== Os05g0567100, Aspartic proteinase oryzasin-1 in Oryza sativa [Q42456] ==

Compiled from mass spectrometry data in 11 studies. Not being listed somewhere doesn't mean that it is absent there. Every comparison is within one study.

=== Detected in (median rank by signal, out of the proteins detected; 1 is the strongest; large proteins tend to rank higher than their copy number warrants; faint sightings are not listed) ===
seedling — rank 280 of 4200 (1 study)
anther — rank 220 of 1700 (1 study)
shoot — rank 400 of 4300 (1 study)
shoot (Oryza sativa with Rhizoctonia solani) — rank 470 of 4300 (1 study)
seed — rank 1000 of 6000 (1 study)
leaf — rank 1500 of 6800 (6 studies, 470 to 4200)
leaf (Oryza sativa with Magnaporthe oryzae) — rank 990 of 2300 (1 study)
cultured cells — rank 920 of 1900 (1 study)

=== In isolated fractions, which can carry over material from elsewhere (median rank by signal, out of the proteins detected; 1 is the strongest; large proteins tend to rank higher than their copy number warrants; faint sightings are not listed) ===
shoot, extracellular vesicles (Oryza sativa with Rhizoctonia solani) — rank 220 of 3300 (1 study)
mature grain, starch granules — rank 150 of 1200 (1 study)
shoot, extracellular vesicles — rank 320 of 3900 (1 study)